Aldh2a, Mitochondrial aldehyde dehydrogenase ALDH2a in Oryza sativa

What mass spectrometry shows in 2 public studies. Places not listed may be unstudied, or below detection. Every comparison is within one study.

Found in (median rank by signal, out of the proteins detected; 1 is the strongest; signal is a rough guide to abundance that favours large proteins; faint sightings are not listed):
* shoot (Oryza sativa with Rhizoctonia solani) — #1000 of 4300 (1 study)
* shoot — #1300 of 4300 (1 study)
* seedling — #2800 of 4200 (1 study)